## Arabidopsis thaliana AGD7 (ADP-ribosylation factor GTPase-activating protein AGD7)

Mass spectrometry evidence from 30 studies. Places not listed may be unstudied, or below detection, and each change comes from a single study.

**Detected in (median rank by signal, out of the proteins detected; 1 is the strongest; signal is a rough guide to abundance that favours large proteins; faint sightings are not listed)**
* leaf epidermis (Arabidopsis thaliana with Fusarium graminearum) — no. 1500 of 3600 (1 study)
* leaf epidermis — no. 1600 of 3700 (1 study)
* rosette — no. 1500 of 3100 (2 studies, 1300 to 1700)
* leaf — no. 1800 of 3600 (2 studies, 1700 to 2000)
* root — no. 2400 of 5700 (4 studies, 1800 to 2900)
* shoot — no. 2400 of 5300 (2 studies, 2000 to 2800)
* seedling — no. 2500 of 5200 (10 studies, middle half 1400 to 2700)
* whole plant — no. 2400 of 4600 (4 studies, 2000 to 3400)
* cell suspension culture — no. 2800 of 4800 (1 study)
* seed — no. 4600 of 7800 (1 study)

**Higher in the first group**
* Arabidopsis thaliana suspension cell cultures | phosphate vs phosphate-starved | 1.9× (n=4)
* seeds of Arabidopsis thaliana accession Col-0 | imbibed (48 h) vs freshly harvested seeds, polysomal fraction | 4.1× (n=3)

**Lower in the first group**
* seeds of Arabidopsis thaliana accession Cvi-0 vs seeds of Arabidopsis thaliana accession Col-0 | Cvi-0 vs Col-0, imbibed seeds, monosomal fraction | 4.8× (n=3)
* whole seedlings of Arabidopsis thaliana Col-0 grown 3 days in the dark | 24 h white light vs 0 h (etiolated) | 2.1× (n=3)
* whole seedlings of Arabidopsis thaliana Col-0 grown 3 days in the dark | 48 h white light vs 0 h (etiolated) | 3.4× (n=3)
* whole seedlings of Arabidopsis thaliana Col-0 grown 3 days in the dark | 72 h white light vs 0 h (etiolated) | 1.8× (n=3)
* whole seedlings of Arabidopsis thaliana Col-0 grown 3 days in the dark | 96 h white light vs 0 h (etiolated) | 2.9× (n=3)
* Arabidopsis thaliana Col-0 plants | carbon starvation vs control with carbon | 4.5× (n=4)
* Arabidopsis thaliana plants | carbon starvation vs control with carbon, in atg5 knockout | 2.9× (n=4)
* Arabidopsis thaliana plants | carbon starvation vs control with carbon, in atg7 knockout | 3.1× (n=4)
* Arabidopsis thaliana plants | carbon starvation vs control with carbon, in atg8 nine-gene mutant | 2.9× (n=4)

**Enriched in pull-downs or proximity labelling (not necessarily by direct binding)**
* anti-GFP pull-downs from nuclear extracts of induced inflorescences of Arabidopsis thaliana pSPL:SPL-GFP pAP1:AP1-GR ap1 cal plants at 9 days after induction vs nuclear extracts of induced inflorescences of Arabidopsis thaliana pSPL:SPL-GFP pAP1:AP1-GR ap1 cal plants at 9 days after induction | SPL-GFP anti-GFP pull-down vs input | 4.4× (n=4)
* anti-GFP pull-downs from nuclei-enriched leaf fractions of Arabidopsis thaliana plants infiltrated with Pseudomonas syringae pv. tomato DC3000 avrRps4 | EDS1-YFP pull-down vs TRB1-GFP pull-down | 3.4× (n=4)
* anti-GFP pull-downs from Arabidopsis thaliana seedlings | GFP-AGO1 pull-down vs Col-0 (no GFP) control pull-down, both after 1 h at 37°C | 6× (n=4)
* streptavidin pull-downs of biotinylated proteins from 4-day-old Arabidopsis thaliana seedlings | PNET1-TurboID pull-down vs wild type | quantified only in PNET1-TurboID (n=2)

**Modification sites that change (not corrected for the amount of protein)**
* S191 phosphorylation (O80925): rosettes of Arabidopsis thaliana plants | ZT12 vs ZT0 in wild type | 3.1× lower (n=4)